# Inner membrane complex suture component, putative (PF3D7_1341500), Plasmodium falciparum

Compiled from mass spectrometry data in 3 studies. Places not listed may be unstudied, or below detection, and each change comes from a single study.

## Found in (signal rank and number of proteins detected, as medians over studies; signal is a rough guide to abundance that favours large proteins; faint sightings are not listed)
  cultured cells (Plasmodium falciparum with Homo sapiens) | rank 1500 of 2500 (1 study)

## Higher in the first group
  Plasmodium falciparum gametocytes in cultured human red blood cells; GD1 knockout vs wild type, day 3: 1.5× (n=5)
  Plasmodium falciparum gametocytes in cultured human red blood cells; GD1 knockout vs wild type, day 5: 2× (n=5)

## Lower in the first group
  Plasmodium falciparum IGP2 gametocytes in cultured human red blood cells; DPL deletion vs wild type, day 6: 1.8× (n=4)
  Plasmodium falciparum IGP2 gametocytes in cultured human red blood cells; DPL deletion vs wild type, day 9: 1.6× (n=4)

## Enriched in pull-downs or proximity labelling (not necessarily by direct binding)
  streptavidin pull-downs from Plasmodium falciparum PfPhIL1-BirA-GFP blood-stage parasites vs streptavidin pull-downs from Plasmodium falciparum 3D7 blood-stage parasites; PhIL1-BirA-GFP with biotin vs wild-type 3D7 with biotin: 3.7× (n=2)